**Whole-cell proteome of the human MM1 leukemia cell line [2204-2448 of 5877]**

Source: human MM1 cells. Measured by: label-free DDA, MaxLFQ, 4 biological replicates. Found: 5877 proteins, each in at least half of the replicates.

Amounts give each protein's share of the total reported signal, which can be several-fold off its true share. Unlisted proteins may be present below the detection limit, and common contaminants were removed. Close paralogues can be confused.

| Rank | Gene | Amount (ppm) |
| --- | --- | --- |
| 2204 | MIX23 | 59 |
| 2205 | LARP7 | 59 |
| 2206 | GNB2 | 59 |
| 2207 | ADISSP | 59 |
| 2208 | FRY | 59 |
| 2209 | BRAT1 | 59 |
| 2210 | COPZ1 | 58 |
| 2211 | MRPS2 | 58 |
| 2212 | IKBKG | 58 |
| 2213 | ACOT13 | 58 |
| 2214 | LSM3 | 58 |
| 2215 | DDI2 | 58 |
| 2216 | KIF15 | 58 |
| 2217 | SDHB | 58 |
| 2218 | KYAT3 | 58 |
| 2219 | VPS4A | 58 |
| 2220 | LSM7 | 58 |
| 2221 | METTL3 | 58 |
| 2222 | HDAC2 | 58 |
| 2223 | DUSP3 | 58 |
| 2224 | SEH1L | 58 |
| 2225 | VPS26B | 58 |
| 2226 | KIFC1 | 58 |
| 2227 | RAD23A | 58 |
| 2228 | GNA13 | 58 |
| 2229 | AHCYL1 | 58 |
| 2230 | KIF4A | 58 |
| 2231 | CCDC12 | 58 |
| 2232 | CHMP1B | 57 |
| 2233 | CSNK1A1/CSNK1A1L | 57 |
| 2234 | FIP1L1 | 57 |
| 2235 | PELP1 | 57 |
| 2236 | MKI67 | 57 |
| 2237 | GEMIN4 | 57 |
| 2238 | RTF2 | 57 |
| 2239 | BROX | 57 |
| 2240 | UCK2 | 57 |
| 2241 | PAFAH1B1 | 57 |
| 2242 | CAPN2 | 57 |
| 2243 | GTF2B | 57 |
| 2244 | PDLIM7 | 57 |
| 2245 | OSTC | 57 |
| 2246 | SLC4A1AP | 57 |
| 2247 | VTA1 | 57 |
| 2248 | AK4 | 57 |
| 2249 | YARS2 | 57 |
| 2250 | RHEB | 57 |
| 2251 | NDUFAF4 | 57 |
| 2252 | EXOSC6 | 57 |
| 2253 | XPO4 | 57 |
| 2254 | ASF1B | 57 |
| 2255 | PDXK | 57 |
| 2256 | VIRMA | 57 |
| 2257 | NELFCD | 57 |
| 2258 | DENR | 57 |
| 2259 | TACC1 | 56 |
| 2260 | SLC25A13 | 56 |
| 2261 | IPO11 | 56 |
| 2262 | RSF1 | 56 |
| 2263 | CARD9 | 56 |
| 2264 | MTHFD1L | 56 |
| 2265 | EPB41 | 56 |
| 2266 | ARMC6 | 56 |
| 2267 | TARS2 | 56 |
| 2268 | IRAG2 | 56 |
| 2269 | SMARCB1 | 56 |
| 2270 | MRPS27 | 56 |
| 2271 | PARN | 56 |
| 2272 | CRTAP | 56 |
| 2273 | MRPL1 | 56 |
| 2274 | APBB1IP | 56 |
| 2275 | WDR77 | 56 |
| 2276 | SIPA1 | 56 |
| 2277 | ZC3H18 | 56 |
| 2278 | NOP16 | 56 |
| 2279 | MIPEP | 56 |
| 2280 | HAGH | 56 |
| 2281 | NELFB | 56 |
| 2282 | SYNE3 | 55 |
| 2283 | CEBPA | 55 |
| 2284 | TRIP12 | 55 |
| 2285 | SEC24D | 55 |
| 2286 | RRP1 | 55 |
| 2287 | FAM50A | 55 |
| 2288 | CTCF | 55 |
| 2289 | GNL1 | 55 |
| 2290 | GNS | 55 |
| 2291 | TXNRD2 | 55 |
| 2292 | WDR5 | 55 |
| 2293 | KIF2C | 55 |
| 2294 | PLIN2 | 55 |
| 2295 | RER1 | 55 |
| 2296 | CDKN2C | 55 |
| 2297 | BCKDHA | 55 |
| 2298 | COQ5 | 55 |
| 2299 | ZC3HC1 | 55 |
| 2300 | NIPSNAP1 | 55 |
| 2301 | ALCAM | 55 |
| 2302 | PAIP1 | 55 |
| 2303 | RABGGTA | 55 |
| 2304 | DUS3L | 55 |
| 2305 | SETD3 | 55 |
| 2306 | GTF2E2 | 55 |
| 2307 | PSME3IP1 | 55 |
| 2308 | PRSS57 | 55 |
| 2309 | DENND4A | 55 |
| 2310 | STK24 | 55 |
| 2311 | SYNGR2 | 55 |
| 2312 | RNPS1 | 55 |
| 2313 | MPHOSPH10 | 54 |
| 2314 | PLD3 | 54 |
| 2315 | AKAP9 | 54 |
| 2316 | VIPAS39 | 54 |
| 2317 | MRPS7 | 54 |
| 2318 | PYM1 | 54 |
| 2319 | PBDC1 | 54 |
| 2320 | PHRF1 | 54 |
| 2321 | METAP2 | 54 |
| 2322 | SELPLG | 54 |
| 2323 | PCID2 | 54 |
| 2324 | RHOT2 | 54 |
| 2325 | FES | 54 |
| 2326 | PDLIM5 | 54 |
| 2327 | PPP1R12A | 54 |
| 2328 | HTT | 54 |
| 2329 | SMAD4 | 54 |
| 2330 | HIBADH | 54 |
| 2331 | PGM3 | 54 |
| 2332 | DHX8 | 54 |
| 2333 | EDC3 | 54 |
| 2334 | NUP43 | 54 |
| 2335 | UTP15 | 54 |
| 2336 | SEPHS1 | 53 |
| 2337 | CWC22 | 53 |
| 2338 | CD47 | 53 |
| 2339 | MAP2K1 | 53 |
| 2340 | PLAUR | 53 |
| 2341 | ACBD3 | 53 |
| 2342 | YME1L1 | 53 |
| 2343 | SSR3 | 53 |
| 2344 | LRBA | 53 |
| 2345 | TGOLN2 | 53 |
| 2346 | MTA1 | 53 |
| 2347 | TOMM5 | 53 |
| 2348 | WDR33 | 53 |
| 2349 | MCCC1 | 53 |
| 2350 | NCF4 | 53 |
| 2351 | INTS1 | 53 |
| 2352 | INPPL1 | 53 |
| 2353 | ABI1 | 53 |
| 2354 | GCDH | 53 |
| 2355 | CDKN2AIP | 53 |
| 2356 | TNFAIP8 | 53 |
| 2357 | TRMT1 | 53 |
| 2358 | TMCO1 | 53 |
| 2359 | EMG1 | 53 |
| 2360 | CYB5R1 | 53 |
| 2361 | TMX2 | 53 |
| 2362 | WDR36 | 53 |
| 2363 | RALA | 53 |
| 2364 | CPNE2 | 53 |
| 2365 | POLE3 | 52 |
| 2366 | UBE2O | 52 |
| 2367 | ARHGAP30 | 52 |
| 2368 | RNMT | 52 |
| 2369 | ATP2A3 | 52 |
| 2370 | SMPD4 | 52 |
| 2371 | NCDN | 52 |
| 2372 | CARS2 | 52 |
| 2373 | RCOR1 | 52 |
| 2374 | RTN1 | 52 |
| 2375 | TIMM8A | 52 |
| 2376 | MRPS34 | 52 |
| 2377 | MORC3 | 52 |
| 2378 | GOLGA2 | 52 |
| 2379 | CASP2 | 52 |
| 2380 | BCAS2 | 52 |
| 2381 | SNAP29 | 52 |
| 2382 | PAPOLA | 52 |
| 2383 | PRKAA1 | 52 |
| 2384 | AUP1 | 52 |
| 2385 | CCDC88A | 52 |
| 2386 | NSDHL | 52 |
| 2387 | HVCN1 | 52 |
| 2388 | ATM | 52 |
| 2389 | STAU1 | 52 |
| 2390 | ZC3H14 | 52 |
| 2391 | URB1 | 52 |
| 2392 | GTF3C5 | 52 |
| 2393 | FIS1 | 52 |
| 2394 | RBBP6 | 52 |
| 2395 | FAM162A | 52 |
| 2396 | NCAPD3 | 52 |
| 2397 | ZC3H7A | 52 |
| 2398 | POLR2C | 52 |
| 2399 | GGA1 | 52 |
| 2400 | NECAP2 | 51 |
| 2401 | PSME4 | 51 |
| 2402 | MYO9B | 51 |
| 2403 | MORF4L1 | 51 |
| 2404 | PTPN23 | 51 |
| 2405 | MRPS31 | 51 |
| 2406 | NIFK | 51 |
| 2407 | HERC2 | 51 |
| 2408 | TUBA1C | 51 |
| 2409 | DYNC2H1 | 51 |
| 2410 | ELAC2 | 51 |
| 2411 | MSRA | 51 |
| 2412 | GALE | 51 |
| 2413 | PRP4K | 51 |
| 2414 | EIF2B4 | 51 |
| 2415 | AGA | 51 |
| 2416 | COPS6 | 51 |
| 2417 | MEPCE | 51 |
| 2418 | ASMTL | 51 |
| 2419 | RABEP2 | 51 |
| 2420 | NUP58 | 51 |
| 2421 | DYNLRB1 | 51 |
| 2422 | CBX1 | 51 |
| 2423 | GLRX | 51 |
| 2424 | AK1 | 51 |
| 2425 | PWP2 | 51 |
| 2426 | ISY1 | 51 |
| 2427 | HSPBP1 | 51 |
| 2428 | NDUFA7 | 50 |
| 2429 | PPP1R27 | 50 |
| 2430 | RBM12B | 50 |
| 2431 | NDUFB6 | 50 |
| 2432 | PIR | 50 |
| 2433 | DOHH | 50 |
| 2434 | GNE | 50 |
| 2435 | GLIPR2 | 50 |
| 2436 | NUBP2 | 50 |
| 2437 | RPRD2 | 50 |
| 2438 | SLC16A1 | 50 |
| 2439 | MMS19 | 50 |
| 2440 | DENND3 | 50 |
| 2441 | GHITM | 50 |
| 2442 | DPYSL3 | 50 |
| 2443 | MAGT1 | 50 |
| 2444 | GTF2F1 | 50 |
| 2445 | FUCA2 | 50 |
| 2446 | AKAP8 | 50 |
| 2447 | S100A10 | 50 |
| 2448 | AGO2 | 50 |